VIT_00s0454g00010 Subtilisin-like protease SBT5.3 in Vitis vinifera

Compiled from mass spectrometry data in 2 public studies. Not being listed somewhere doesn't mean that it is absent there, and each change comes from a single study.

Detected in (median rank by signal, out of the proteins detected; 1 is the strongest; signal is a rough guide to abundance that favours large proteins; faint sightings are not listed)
- berry skin (Vitis vinifera with Vitis berlandieri with Vitis riparia) — no. 250 of 1000 (1 study)
- berry skin — no. 360 of 1000 (1 study)
- leaf petiole — no. 1500 of 3900 (1 study)
- leaf petiole (Vitis vinifera with Grapevine red blotch virus) — no. 1900 of 4000 (1 study)